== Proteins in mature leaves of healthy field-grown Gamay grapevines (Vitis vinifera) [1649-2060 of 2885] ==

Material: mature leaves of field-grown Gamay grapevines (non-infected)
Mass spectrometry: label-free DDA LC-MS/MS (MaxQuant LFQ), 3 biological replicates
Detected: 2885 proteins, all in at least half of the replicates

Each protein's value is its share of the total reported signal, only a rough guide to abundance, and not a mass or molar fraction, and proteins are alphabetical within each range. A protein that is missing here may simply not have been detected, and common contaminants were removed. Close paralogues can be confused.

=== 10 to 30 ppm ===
gene	accession	name
26N20_110	C5DB58	GOLD domain-containing protein
ANR	D7U6G6	Anthocyanidin reductase ((2S)-flavan-3-ol-forming)
ARP1	A5BEH3	Auxin-repressed protein
atpH	Q0ZJ33	ATP synthase subunit c, chloroplastic
ifrl6	Q3KN67	Isoflavone reductase-like protein 6
infA	Q0ZIY4	Translation initiation factor IF-1, chloroplastic
LIP1	A5CB81	Lipoyl synthase, mitochondrial
nad2	F6HEV2	Uncharacterized protein
ndhM	A7NVJ4	NAD(P)H-quinone oxidoreductase subunit M, chloroplastic
OPR3	D7TCG0	12-oxophytodienoate reductase 3 protein
PDS1	D7TZI5	Uncharacterized protein
Q6YH15	Q6YH15	3-phosphoshikimate 1-carboxyvinyltransferase
rpl16	Q0ZIY1	Large ribosomal subunit protein uL16c
rps15	Q0ZIW1	Small ribosomal subunit protein uS15c
sdh3	B6VJT4	Succinate dehydrogenase subunit 3
TIC214	Q0ZIW0	Protein TIC 214
TIP1	Q5MBH8	Aquaporin
Trxh1	F6GWR8	Thioredoxin
Trxh4	A5BD80	Thioredoxin
VGT1	D7T7Q9	Major facilitator superfamily (MFS) profile domain-containing protein
VITISV_000897	A5B848	Uncharacterized protein
VITISV_001956	A5AD03	KOW domain-containing protein
VITISV_002812	A5AKG7	Histone H2A
VITISV_004513	A5AWP2	Coatomer subunit beta
VITISV_005973	A5BLG4	phosphomevalonate kinase
VITISV_008490	A5BLW1	Reverse transcriptase domain-containing protein
VITISV_012544	A5C5V2	Glycosyltransferase
VITISV_012676	A5AXM6	NAD-dependent epimerase/dehydratase domain-containing protein
VITISV_013162	A5ASS0	Patellin-3
VITISV_017316	A5AQP2	ATP citrate synthase
VITISV_017884	A5C1I3	AP complex subunit sigma
VITISV_020300	A5AVX9	UDP-glucose 6-dehydrogenase
VITISV_021022	A5AEP7	Uncharacterized protein
VITISV_021647	A5AT46	Serpin domain-containing protein
VITISV_022918	A5BI16	Protein proton gradient regulation 5, chloroplastic
VITISV_026490	A5AYA5	Uroporphyrinogen decarboxylase
VITISV_027349	A5AXF8	Uncharacterized protein
VITISV_028551	A5BSS2	5-methyltetrahydropteroyltriglutamate--homocysteine S-methyltransferase
VITISV_029393	A5AII4	Protein BOLA2
VITISV_029782	A5BA79	Reverse transcriptase domain-containing protein
VITISV_029913	A5BSY3	Protein cofactor assembly of complex C subunit B CCB1, chloroplastic
VITISV_030951	A5C1F7	30S ribosomal protein S31, chloroplastic
VITISV_031633	A5AMD2	Ycf54-like protein
VITISV_032101	A5B3J4	DEK-C domain-containing protein
VITISV_034639	A5C4X8	P-type Ca(2+) transporter
VITISV_035626	A5BY91	EKC/KEOPS complex subunit Tprkb
VITISV_035662	A5BNR2	Enoyl reductase (ER) domain-containing protein
VITISV_036229	A5AN90	Serine aminopeptidase S33 domain-containing protein
VITISV_037281	A5BY13	Haloacid dehalogenase-like hydrolase domain-containing protein Sgpp
VITISV_038292	A5AYZ9	Protein DETOXIFICATION
VITISV_038571	A5AG47	NAP1-related protein 2
VITISV_039450	A5BW05	UspA domain-containing protein
VITISV_039730	A5C8J3	Transcription factor CBF/NF-Y/archaeal histone domain-containing protein
VITISV_039944	A5C5N2	Transmembrane protein
VITISV_043146	A5B4D1	Mitoferrin
VITISV_043788	A5AK38	Splicing factor 3B subunit 3
VITISV_043977	A5C9K8	Cytochrome b561 and DOMON domain-containing protein
VITISV_044047	A5B8V5	DUF632 domain-containing protein
VIT_00s0184g00030	D7TFY8	FHA domain-containing protein
VIT_00s0204g00170	F6I793	Light-harvesting complex-like protein 3 isotype 2, chloroplastic
VIT_00s0220g00130	A5AHT6	Enoyl reductase (ER) domain-containing protein
VIT_00s0229g00110	F6I040	Agenet domain-containing protein
VIT_00s0252g00070	F6HS75	Eukaryotic translation initiation factor 3 subunit E
VIT_00s0283g00020	D7TYP5	Ribonuclease
VIT_00s0301g00030	D7SSG1	Secretory carrier-associated membrane protein
VIT_00s0337g00060	D7UDV1	40S ribosomal protein S8
VIT_00s0357g00020	D7TRA9	3-hydroxyacyl-[acyl-carrier-protein] dehydratase
VIT_00s0499g00030	F6GZC7	Acyl-[acyl-carrier-protein] desaturase
VIT_00s0868g00010	D7TRY0	Glabrous enhancer-binding protein-like DBD domain-containing protein
VIT_00s0965g00010	F6GZG1	Magnesium-chelatase subunit ChlD, chloroplastic
VIT_00s1569g00010	F6GZH5	Uncharacterized protein
VIT_01s0010g02290	D7TAL0	SHSP domain-containing protein
VIT_01s0010g03600	F6HGA5	REF/SRPP-like protein
VIT_01s0011g00210	D7T9Y7	Cytochrome b5 heme-binding domain-containing protein
VIT_01s0011g00560	A5B3K2	Plasma membrane-associated cation-binding protein 1
VIT_01s0011g00690	F6HF82	UDP-glucose 6-dehydrogenase
VIT_01s0011g00880	D7T9T0	Hemimethylated DNA-binding domain-containing protein
VIT_01s0011g01520	A5AHN8	2,4-dienoyl-CoA reductase [(3E)-enoyl-CoA-producing]
VIT_01s0011g02740	F6HFQ3	phosphoenolpyruvate carboxylase
VIT_01s0011g03120	D7T986	Metallo-beta-lactamase domain-containing protein
VIT_01s0011g03380	F6HFN8	Dihydrolipoamide acetyltransferase component of pyruvate dehydrogenase complex
VIT_01s0011g05650	F6HFE2	Fe2OG dioxygenase domain-containing protein
VIT_01s0011g06450	F6HF99	NADP-dependent oxidoreductase domain-containing protein
VIT_01s0026g01720	D7TND7	Single-stranded DNA-binding protein WHY1, chloroplastic
VIT_01s0127g00590	F6HHU6	protein-disulfide reductase
VIT_01s0137g00180	F6GVK2	Very-long-chain 3-oxoacyl-CoA reductase 1
VIT_02s0025g01570	D7TVG9	Dynamin-related protein 5A
VIT_02s0025g02010	D7TVK9	PCI domain-containing protein
VIT_02s0025g02550	D7TVR0	AB hydrolase-1 domain-containing protein
VIT_02s0025g03210	D7TVW8	Transmembrane protein 120-like
VIT_02s0025g03410	F6HUC1	UDP-N-acetylmuramoyl-L-alanyl-D-glutamate--2,6-diaminopimelate ligase MurE homolog, chloroplastic
VIT_02s0025g03540	F6HUC8	Tubulin beta chain
VIT_02s0025g03680	F6HUD5	Tubulin beta chain
VIT_02s0025g04560	F6HUI4	Amine oxidase
VIT_02s0025g04580	D7TW88	3-hydroxy-3-methylglutaryl coenzyme A synthase
VIT_02s0087g00770	D7TFC0	ABC transporter E family member 2
VIT_02s0154g00140	D7TN17	beta-ketoacyl-[acyl-carrier-protein] synthase III
VIT_02s0234g00080	F6HCX6	Enoyl-CoA hydratase 2, mitochondrial
VIT_03s0038g00720	F6I186	NADH dehydrogenase [ubiquinone] 1 beta subcomplex subunit 9
VIT_03s0038g03220	F6I0V8	LysM domain-containing protein
VIT_03s0038g03970	F6I0Q8	Uncharacterized protein
VIT_03s0063g00130	A5BX24	40S ribosomal protein S16
VIT_03s0063g02060	D7TPX5	Phospholipase A-2-activating protein
VIT_03s0063g02410	F6HQL6	SWI/SNF complex subunit SWI3D
VIT_03s0063g02500	D7TQ10	Adenylyl cyclase-associated protein
VIT_03s0063g02560	D7TQ16	phenylalanine--tRNA ligase
VIT_03s0180g00260	D7UBZ3	Enoyl reductase (ER) domain-containing protein
VIT_04s0008g00200	D7STH1	tryptophan--tRNA ligase
VIT_04s0008g00490	A5AQ89	Profilin
VIT_04s0008g02850	D7SU52	Proteasome subunit beta type
VIT_04s0008g03680	D7SUC8	Peptidase S9 prolyl oligopeptidase catalytic domain-containing protein
VIT_04s0008g03750	F6H2Y0	Eukaryotic translation initiation factor 3 subunit L
VIT_04s0008g05800	D7SUX3	Tudor domain-containing protein
VIT_04s0008g05810	D7SUX4	NADP-dependent glyceraldehyde-3-phosphate dehydrogenase
VIT_04s0008g06770	F6H343	MI domain-containing protein
VIT_04s0008g06880	A5BA14	ER membrane protein complex subunit 4
VIT_04s0008g07070	D7SV75	Eukaryotic translation initiation factor 3 subunit B
VIT_04s0023g00720	F6GX17	Uncharacterized protein
VIT_04s0023g00820	D7SPM6	ER membrane protein complex subunit 10
VIT_04s0023g01400	F6GWY4	Protein phosphatase
VIT_04s0044g00550	D7U426	Carbamoyl phosphate synthase small chain, chloroplastic
VIT_04s0044g01310	D7U4E0	NAD(P)H-quinone oxidoreductase subunit O, chloroplastic
VIT_04s0210g00110	F6I273	AMP-dependent synthetase/ligase domain-containing protein
VIT_05s0020g02970	F6HDM7	RAN GTPase-activating protein 2
VIT_05s0020g03710	F6HDR6	N-acetyltransferase domain-containing protein
VIT_05s0020g04480	F6HDW1	Pyruvate kinase
VIT_05s0020g04630	D7T781	RCK N-terminal domain-containing protein
VIT_05s0049g00010	F6H8G9	Cellulose synthase-like protein G2
VIT_05s0049g00470	D7SZD2	Electron transfer flavoprotein subunit beta
VIT_05s0062g00220	F6I4C7	Protein TIC 22-like, chloroplastic
VIT_05s0062g01080	D7U9M6	Eukaryotic translation initiation factor 3 subunit H
VIT_05s0077g00030	F6HX05	Ammonium transporter
VIT_05s0077g01270	F6H739	Acetate/butyrate--CoA ligase AAE7, peroxisomal
VIT_05s0077g01550	D7SY75	Bet v I/Major latex protein domain-containing protein
VIT_05s0077g02310	D7SYE1	Uncharacterized protein
VIT_05s0094g00550	A5ARJ3	Acyl-[acyl-carrier-protein] desaturase
VIT_05s0094g00800	F6HB26	U5 small nuclear ribonucleoprotein 40 kDa protein
VIT_05s0094g00850	F6HB29	Phosphoinositide phosphatase SAC9
VIT_05s0102g01180	F6HYX2	hydroxyacylglutathione hydrolase
VIT_05s0124g00360	D7U8V6	non-specific protein-tyrosine kinase
VIT_06s0004g00100	D7SLP2	RGS1-HXK1-interacting protein 1
VIT_06s0004g02620	A5BPT8	Phenylalanine ammonia-lyase
VIT_06s0004g02910	D7SKY0	RuvB-like helicase
VIT_06s0004g04200	D7SKK6	Ras-related protein RABE1c
VIT_06s0004g05030	D7SKC8	AAA+ ATPase domain-containing protein
VIT_06s0004g05870	F6GUV7	Tubulin beta chain
VIT_06s0004g05900	F6GUV5	phosphopyruvate hydratase
VIT_06s0004g06760	D7SJW3	NADH:ubiquinone reductase (non-electrogenic)
VIT_06s0004g08260	F6GU72	Uncharacterized protein
VIT_06s0009g00850	F6HAA8	Strictosidine synthase conserved region domain-containing protein
VIT_06s0009g02550	D7T1A7	Protein groES
VIT_06s0009g03170	D7T176	Rhodanese-like/PpiC domain-containing protein 12, chloroplastic
VIT_06s0080g00280	D7TCW3	Probable sodium/metabolite cotransporter BASS4, chloroplastic
VIT_06s0080g01230	A5ALT5	DnaJ protein-like
VIT_07s0005g00030	F6HZ27	glutathione transferase
VIT_07s0005g00670	F6HZ58	DUF538 domain-containing protein
VIT_07s0005g01100	A5ARC5	Importin subunit alpha
VIT_07s0005g01650	D7U2J9	Nodal modulator 1
VIT_07s0005g02120	D7U2P1	Coenzyme Q-binding protein COQ10 START domain-containing protein
VIT_07s0005g02430	D7U2S2	ABC1 atypical kinase-like domain-containing protein
VIT_07s0005g02620	D7U2U2	proline--tRNA ligase
VIT_07s0005g03500	F6HZK8	Mitochondrial inner membrane protease subunit 2
VIT_07s0005g04900	F6HZU3	Protein LOW PSII ACCUMULATION 1, chloroplastic
VIT_07s0005g05850	D7U3G3	Uncharacterized protein
VIT_07s0031g00050	F6H4F8	Uncharacterized protein
VIT_07s0031g00210	D7SVT7	Polyadenylate-binding protein
VIT_07s0031g02220	D7SWC3	Uncharacterized protein
VIT_07s0031g02950	F6H4H0	Ammonium transporter
VIT_07s0104g00370	F6HQ64	Isoamylase 2, chloroplastic
VIT_07s0104g01480	F6HQ08	Spermatogenesis-associated protein 20-like TRX domain-containing protein
VIT_07s0129g00620	F6HSW1	Metal transporter Nramp3
VIT_07s0129g01060	F6HSY8	FAD dependent oxidoreductase domain-containing protein
VIT_07s0141g00320	F6HWH8	2Fe-2S ferredoxin-type domain-containing protein
VIT_07s0151g00490	A5C501	NADH dehydrogenase [ubiquinone] iron-sulfur protein 4, mitochondrial
VIT_07s0151g01060	F6HI42	Chalcone isomerase domain-containing protein
VIT_08s0007g03270	F6HKL4	Heme-binding-like protein, chloroplastic
VIT_08s0007g03340	F6HKK9	Ribosomal protein
VIT_08s0007g05600	D7TIL1	Pyrroline-5-carboxylate reductase
VIT_08s0007g06190	F6HLL0	TBCC domain-containing protein 1
VIT_08s0007g06710	F6HLH5	Activator of 90 kDa heat shock protein ATPase-like 1
VIT_08s0007g07200	D7TI83	Homogentisate solanesyltransferase, chloroplastic
VIT_08s0007g08490	D7THW7	Insulin-degrading enzyme-like 1, peroxisomal
VIT_08s0032g00440	D7U8L0	t-SNARE coiled-coil homology domain-containing protein
VIT_08s0032g00690	D7U8N0	D-lactate dehydrogenase (cytochrome)
VIT_08s0032g00840	A5BUI1	Sucrose-phosphatase
VIT_08s0040g00470	A5B473	Calmodulin
VIT_08s0040g01910	D7TQK9	V-type proton ATPase subunit G
VIT_08s0040g03100	D7TQB0	glutathione transferase
VIT_08s0056g00010	D7TKV1	serine--tRNA ligase
VIT_08s0056g00030	F6HMQ0	Nudix hydrolase domain-containing protein
VIT_08s0056g00580	D7TKZ1	N-acetyltransferase domain-containing protein
VIT_08s0058g00140	F6GXV3	Ammonium transporter
VIT_08s0058g00820	D7SR32	Uncharacterized protein
VIT_08s0105g00310	D7SY10	Rhodanese domain-containing protein
VIT_08s0217g00030	D7SRG8	RanBD1 domain-containing protein
VIT_09s0002g00390	D7TZK5	Translation initiation factor eIF2B subunit alpha
VIT_09s0002g00550	F6HXP3	GDSL esterase/lipase 1
VIT_09s0002g01900	F6HY05	Aminopeptidase
VIT_09s0002g04170	F6HYD8	Malonate--CoA ligase
VIT_09s0002g04190	D7U0H0	Cytochrome c-type biogenesis protein
VIT_09s0002g04220	D7U0H2	Ras-related protein Rab7
VIT_09s0002g04750	F6HX19	MAR-binding filament-like protein 1-1
VIT_09s0002g04830	F6HX24	RanBD1 domain-containing protein
VIT_09s0002g06460	D7U0Z4	DNA/RNA-binding protein Alba-like domain-containing protein
VIT_09s0002g06550	D7U104	Signal peptidase I
VIT_09s0018g01600	F6HBY3	Nudix hydrolase domain-containing protein
VIT_10s0003g00010	F6HM24	S5 DRBM domain-containing protein
VIT_10s0003g02050	D7TJT5	Cyclic phosphodiesterase
VIT_10s0003g02650	A5BD13	60S ribosomal protein L32-1
VIT_10s0003g05630	D7TKQ8	Coatomer subunit epsilon
VIT_10s0042g00150	A5BBT9	Prefoldin subunit 5
VIT_10s0092g00090	F6I3G7	ribose-5-phosphate isomerase
VIT_10s0116g00560	D7T5P6	Tyrosinase copper-binding domain-containing protein
VIT_11s0016g00170	F6HGY7	SEC7 domain-containing protein
VIT_11s0016g00780	D7TCC5	DUF985 domain-containing protein
VIT_11s0016g01720	F6HGV4	threonine synthase
VIT_11s0016g02060	D7TB64	DNA repair protein recA-like 3, mitochondrial
VIT_11s0016g02950	D7TBE7	Profilin
VIT_11s0016g03250	F6HGL5	Uncharacterized protein
VIT_11s0016g04320	D7TBS5	Nudix hydrolase domain-containing protein
VIT_11s0016g04710	D7TBW1	Serine-threonine kinase receptor-associated protein
VIT_11s0016g05100	D7TBZ6	DNA/RNA-binding protein Alba-like domain-containing protein
VIT_11s0037g00330	D7U1C3	Nucleoid-associated protein, chloroplastic
VIT_11s0037g00800	D7U1G2	Carboxypeptidase
VIT_11s0037g00930	F6HYM8	GDP-L-fucose synthase
VIT_11s0052g00500	D7SQE1	Glutaredoxin domain-containing protein
VIT_11s0052g00620	D7SQD1	Plasma membrane ATPase
VIT_11s0052g00670	D7SQC6	HP domain-containing protein
VIT_11s0052g01390	D7SQ61	Bifunctional dethiobiotin synthetase/7,8-diamino-pelargonic acid aminotransferase, mitochondrial
VIT_11s0065g00150	F6H9N8	Starch synthase, chloroplastic/amyloplastic
VIT_11s0103g00400	F6I5P6	Factor of DNA methylation 1
VIT_11s0118g00630	D7T4Z8	Protein CHLORORESPIRATORY REDUCTION 6, chloroplastic
VIT_11s0118g00720	A5BRS2	SNU114 homolog
VIT_12s0028g00630	F6H599	persulfide dioxygenase
VIT_12s0028g00830	E0CU18	PH domain-containing protein
VIT_12s0028g01260	F6H560	V-type proton ATPase subunit D
VIT_12s0028g01390	E0CTX7	SHSP domain-containing protein
VIT_12s0028g02220	F6H4Z9	UBC core domain-containing protein
VIT_12s0028g02660	F6H4X3	Acyl-coenzyme A oxidase
VIT_12s0034g00130	F6H992	Glycosyltransferase
VIT_12s0035g00280	D7TGZ4	Transmembrane 9 superfamily member
VIT_12s0035g00320	D7TGZ0	Uncharacterized protein
VIT_12s0035g00770	D7TGV2	NIF system FeS cluster assembly NifU C-terminal domain-containing protein
VIT_12s0055g00180	F6H1Q6	Glycosyltransferase
VIT_12s0057g00010	D7TCZ8	Diacylglycerol kinase
VIT_12s0057g01000	D7TD70	Transmembrane protein
VIT_12s0057g01020	F6HHQ0	FAS1 domain-containing protein
VIT_12s0057g01270	D7TD95	AMP-dependent synthetase/ligase domain-containing protein
VIT_12s0059g01310	D7TED8	Small ubiquitin-related modifier
VIT_12s0059g02150	D7TEL2	Aconitate hydratase
VIT_12s0134g00060	A5AW13	Uncharacterized protein
VIT_12s0142g00400	F6HRB7	P-type ATPase A domain-containing protein
VIT_13s0019g00840	A5BIN1	UDP-glucuronate decarboxylase
VIT_13s0019g02390	F6HNT5	Folylpolyglutamate synthase
VIT_13s0047g00510	F6HIV0	DNA gyrase subunit A, chloroplastic/mitochondrial
VIT_13s0064g00650	F6HBA5	Protein TAB2-like, chloroplastic
VIT_13s0067g00210	F6HC08	Import inner membrane translocase subunit
VIT_13s0067g00550	F6HCE0	Clathrin light chain
VIT_13s0067g00900	A5C0R5	Phosphoinositide phospholipase C
VIT_13s0067g01340	D7T4M3	Uncharacterized protein
VIT_13s0067g02260	F6HC58	Uncharacterized protein
VIT_13s0067g03160	F6HC31	Ubiquinol-cytochrome c reductase complex 6.7 kDa protein
VIT_13s0067g03530	F6HC24	CN hydrolase domain-containing protein
VIT_13s0106g00620	F6HVQ1	Scaffold protein Nfu/NifU N-terminal domain-containing protein
VIT_14s0006g01080	F6HSJ4	Protein kinase domain-containing protein
VIT_14s0006g01660	D7TSS8	pyridoxal kinase
VIT_14s0006g03060	F6HSE3	30S ribosomal protein 3, chloroplastic
VIT_14s0060g01510	D7UA03	Importin subunit alpha
VIT_14s0060g01930	A5BIA1	Large ribosomal subunit protein uL15/eL18 domain-containing protein
VIT_14s0060g02310	A5CBL0	Large ribosomal subunit protein eL22
VIT_14s0066g01080	F6HUY6	ADP-ribosylation factor
VIT_14s0068g01950	D7SVP5	Large ribosomal subunit protein bL27c
VIT_14s0083g00460	D7SMI3	tryptophan synthase
VIT_14s0108g00080	A5ACR7	V-type proton ATPase subunit
VIT_14s0108g00440	F6H5R4	Tubulin alpha chain
VIT_14s0108g00460	D7FBA7	Uncharacterized protein
VIT_14s0108g00510	F6H5R9	NAP1-related protein 2
VIT_15s0021g01760	D7SLX0	Palmitoyl-protein thioesterase 1
VIT_15s0021g02260	F6GV75	Plastid lipid-associated protein/fibrillin conserved domain-containing protein
VIT_15s0021g02450	D7SLS6	Elongation factor G, mitochondrial
VIT_15s0046g00300	F6I6F2	Exportin-2
VIT_15s0046g02050	F6I656	Uncharacterized protein
VIT_15s0046g02860	D7UC86	Riboflavin biosynthesis protein PYRD, chloroplastic
VIT_15s0046g03030	F6I605	C2 domain-containing protein
VIT_15s0048g00370	F6I397	transketolase
VIT_15s0048g00870	D7U7S8	AT-hook motif nuclear-localized protein
VIT_15s0048g00910	F6I370	DUF1499 domain-containing protein
VIT_15s0048g01410	F6I345	Synaptotagmin-5
VIT_15s0107g00310	F6I1R7	EF-hand domain-containing protein
VIT_16s0039g00520	F6HE84	DNA-binding protein SMUBP-2
VIT_16s0039g00920	F6HEA1	Cytochrome P450 89A2
VIT_16s0039g02550	F6HEH4	Late embryogenesis abundant protein
VIT_16s0050g00090	A5C961	ascorbate ferrireductase (transmembrane)
VIT_16s0050g00930	A5ANN4	Uncharacterized protein
VIT_16s0098g00730	F6H792	Large ribosomal subunit protein uL6 alpha-beta domain-containing protein
VIT_16s0100g00370	F6HP70	valine--tRNA ligase
VIT_16s0100g01210	D7TMR6	SIS domain-containing protein
VIT_17s0000g00920	F6I1W0	Glutamate decarboxylase
VIT_17s0000g01270	D7SGZ8	Ubiquitin-like 1-activating enzyme E1A
VIT_17s0000g01780	A5AH05	Mitochondrial pyruvate carrier
VIT_17s0000g03820	F6GTK2	Uncharacterized protein
VIT_17s0000g04010	D7SIW5	Actin-related protein 4
VIT_17s0000g08520	F6GSM7	Pantothenate kinase 2
VIT_17s0000g08930	D7SHM1	WD40 repeat-containing protein SMU1
VIT_17s0000g09230	F6GSH2	Plant intracellular Ras-group-related LRR protein 9
VIT_17s0053g00140	F6HVR5	dolichyl-diphosphooligosaccharide--protein glycotransferase
VIT_17s0053g00600	F6HVT9	Uncharacterized protein
VIT_17s0053g01010	D7TXT9	TFIIB-type domain-containing protein
VIT_18s0001g01940	D7TFR8	Co-chaperone protein p23
VIT_18s0001g02440	E0CR46	Aldehyde dehydrogenase
VIT_18s0001g02810	E0CR69	AMP-dependent synthetase/ligase domain-containing protein
VIT_18s0001g03230	F6H0T0	N-acyl-L-amino-acid amidohydrolase
VIT_18s0001g03580	E0CRB0	Ubiquitin-fold modifier 1
VIT_18s0001g03600	F6HMX8	Class II Histidinyl-tRNA synthetase (HisRS)-like catalytic core domain-containing protein
VIT_18s0001g05440	E0CRJ5	Methyltransferase type 11 domain-containing protein
VIT_18s0001g05530	A5BTZ8	Annexin
VIT_18s0001g05810	B2LXS2	Mitochondrial cytochrome c
VIT_18s0001g06850	F6H0Z1	Peroxidase
VIT_18s0001g07450	F6H128	J domain-containing protein
VIT_18s0001g08840	F6H185	Serine carboxypeptidase-like 2
VIT_18s0001g09040	A5BYE7	LIM zinc-binding domain-containing protein
VIT_18s0001g10330	F6H1C2	Subtilisin-like protease SBT1.9
VIT_18s0001g10510	E0CPV6	Thioredoxin-like 4, chloroplastic
VIT_18s0001g10520	A5AH21	Non-specific lipid-transfer protein-like 1
VIT_18s0001g10800	F6H008	Alpha/beta hydrolase fold-3 domain-containing protein
VIT_18s0001g13260	F6H1K6	Lon protease 2
VIT_18s0001g13430	F6GZQ1	Coatomer subunit alpha
VIT_18s0041g00390	A5AV92	Cysteine proteinase inhibitor
VIT_18s0072g00860	D7SRA6	Uncharacterized protein
VIT_18s0072g01000	F6GY10	Dihydrolipoamide acetyltransferase component of pyruvate dehydrogenase complex
VIT_18s0089g01420	D7SMS2	AB hydrolase-1 domain-containing protein
VIT_18s0122g00010	D7UDJ6	Peroxisomal nicotinamide adenine dinucleotide carrier
VIT_18s0122g00880	D7UDD6	Outer envelope pore protein 21, chloroplastic
VIT_19s0014g01550	F6H1X2	MORF/ORRM1/DAG-like MORF domain-containing protein
VIT_19s0014g02770	F6H249	RING-type E3 ubiquitin transferase
VIT_19s0014g03920	F6H2F7	Ubiquitinyl hydrolase 1
VIT_19s0014g05110	F6H2C1	DUF1995 domain-containing protein
VIT_19s0015g00140	D7UAE2	Small ribosomal subunit protein uS10c
VIT_19s0015g01400	D7UAQ7	DNA damage-inducible protein 1
VIT_19s0015g01900	D7UAV2	4-hydroxy-4-methyl-2-oxoglutarate aldolase
VIT_19s0027g00030	D7SX25	Cytochrome P450 CYP72A219
VIT_19s0027g00380	D7SWZ7	Renalase
VIT_19s0085g00040	D7T0Y4	Ubiquitin-like domain-containing protein

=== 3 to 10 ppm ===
symbol	accession	protein_name
APX	A9UFX7	Cytosolic ascorbate peroxidase
GSVIVT00014605001	E0CQD6	Major facilitator superfamily (MFS) profile domain-containing protein
GT3	A5B349	Glycosyltransferase
HIR	Q6YCG8	Putative hypersensitive-induced response protein
ssuB	A5BPY3	Uncharacterized protein
VITISV_000390	A5CBU2	Uncharacterized protein
VITISV_005967	A5AMI4	Methyltransferase type 11 domain-containing protein
VITISV_014971	A5ATQ5	EF-hand domain-containing protein
VITISV_018795	A5BCM7	Mitochondrial pyruvate carrier
VITISV_039485	A5B9R7	DNA/pantothenate metabolism flavoprotein C-terminal domain-containing protein
VIT_00s0566g00010	D7TS14	Thioredoxin-like protein AAED1, chloroplastic
VIT_00s0880g00020	F6HJU0	Eukaryotic translation initiation factor 3 subunit D
VIT_01s0011g00540	D7T9W2	Band 7 domain-containing protein
VIT_01s0011g00680	A5BGC5	40S ribosomal protein S19-3
VIT_01s0011g01370	D7T9N8	Thioredoxin domain-containing protein
VIT_01s0011g01650	D7T9L1	Peptidylprolyl isomerase
VIT_01s0011g01820	F6HFS7	KOW domain-containing protein
VIT_01s0011g03200	D7T981	GDT1 family protein
VIT_01s0026g02250	D7TNA0	Haloacid dehalogenase-like hydrolase domain-containing protein 3
VIT_02s0025g04050	F6HUF2	UBX domain-containing protein
VIT_02s0033g01370	D7U403	Urea-proton symporter DUR3
VIT_02s0241g00090	D7SX50	Prokaryotic-type class I peptide chain release factors domain-containing protein
VIT_04s0008g01690	F6H3R7	Nitrilase/cyanide hydratase and apolipoprotein N-acyltransferase family protein
VIT_04s0008g04240	F6H3F7	2Fe-2S ferredoxin-type domain-containing protein
VIT_04s0159g00040	D7U187	Glutathione S-transferase 3, mitochondrial
VIT_05s0020g00760	D7T688	Protein-serine/threonine kinase
VIT_05s0051g00580	F6HS55	Inosine triphosphate pyrophosphatase
VIT_05s0077g00490	D7TZ60	Uncharacterized protein
VIT_05s0077g01040	F6H725	Peptidyl-prolyl cis-trans isomerase
VIT_06s0004g08150	A5BRL4	Trans-cinnamate 4-monooxygenase
VIT_06s0080g00030	F6HHH7	NADP-dependent oxidoreductase domain-containing protein
VIT_07s0005g00770	D7U2C1	Putative GTP diphosphokinase RSH1, chloroplastic
VIT_07s0005g06490	F6I019	60S ribosomal protein L13a-4
VIT_07s0031g00680	D7SVY1	red chlorophyll catabolite reductase
VIT_07s0104g01080	F6HQ30	MPN domain-containing protein
VIT_08s0007g05410	D7TIM8	Cystathionine beta-lyase, chloroplastic
VIT_08s0007g05550	D7TIL6	Mitochondrial fission 1 protein
VIT_08s0058g00320	F6GXU4	E1 ubiquitin-activating enzyme
VIT_09s0002g02500	D7U032	Ubiquitin carboxyl-terminal hydrolase
VIT_10s0003g05770	D7TKS1	C-factor
VIT_11s0016g00870	D7TCD4	Strictosidine synthase conserved region domain-containing protein
VIT_11s0016g02090	D7TB67	Serine aminopeptidase S33 domain-containing protein
VIT_11s0052g00660	D7SQC7	Glucose-6-phosphate 1-epimerase
VIT_12s0057g01250	D7TD93	SET domain-containing protein
VIT_12s0059g02370	D7TEM8	Protein translation factor SUI1-like 1
VIT_13s0047g01160	D7TF52	60S ribosomal protein L13
VIT_13s0067g02060	D7T4I1	Lipoyl-binding domain-containing protein
VIT_14s0060g02410	D7U9T2	ACB domain-containing protein
VIT_14s0066g00050	F6HV85	Protein SIEVE ELEMENT OCCLUSION B
VIT_14s0068g02160	F6H3Y8	30S ribosomal protein S21, chloroplastic
VIT_14s0083g00300	D7SMH1	Transmembrane protein 33-like
VIT_14s0108g01440	D7SXI2	T4P13.26 protein
VIT_15s0021g02520	D7SLR9	Uncharacterized protein
VIT_15s0048g00670	A5B3K9	Small ribosomal subunit protein uS15 N-terminal domain-containing protein
VIT_15s0048g00800	F6I376	SEC7 domain-containing protein
VIT_16s0013g00610	F6I2M2	Protein mago nashi-like 2
VIT_16s0039g00200	D7T7C4	Cytochrome b-c1 complex subunit 8
VIT_16s0039g00990	F6HEA5	glutathione transferase
VIT_16s0039g01820	D7T7M9	Protein kinase domain-containing protein
VIT_16s0050g01150	F6H6C3	Histidine kinase/HSP90-like ATPase domain-containing protein
VIT_16s0100g01280	A5C997	Cytochrome b5 heme-binding domain-containing protein
VIT_17s0000g04630	D7SIR4	phenylalanine--tRNA ligase
VIT_18s0001g01620	F6HJC4	ABC1 atypical kinase-like domain-containing protein
VIT_18s0001g01640	E0CR04	UTP-monosaccharide-1-phosphate uridylyltransferase
VIT_18s0001g12640	F6H053	CBS domain-containing protein
VIT_18s0089g01240	F6GVW6	CLP protease regulatory subunit CLPX3, mitochondrial
VIT_19s0014g01570	A5ADJ5	RRM domain-containing protein
VIT_19s0085g01160	D7T0Z6	Membrane protein YuiD
VIT_19s0135g00060	F6H5J5	persulfide dioxygenase